Adrb1 Beta-1 adrenergic receptor, Mus musculus

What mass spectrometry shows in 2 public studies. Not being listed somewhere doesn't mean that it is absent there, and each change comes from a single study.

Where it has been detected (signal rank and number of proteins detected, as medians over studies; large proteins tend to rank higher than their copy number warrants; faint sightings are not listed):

lung [rank 5200 of 9700 (1 study)]

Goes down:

lung tissue of mice; bleomycin-induced fibrosis at day 28 vs healthy day 0: 1.5× (n=4)

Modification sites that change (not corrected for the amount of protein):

S41 O-GalNAc glycosylation (P34971): submandibular gland of six-month-old female mice; Galnt3 knockout vs wild type: 1.9× higher (n=2)
S41 O-GalNAc glycosylation (P34971): submandibular gland of six-month-old male mice; Galnt3 knockout vs wild type: 1.8× lower (n=2)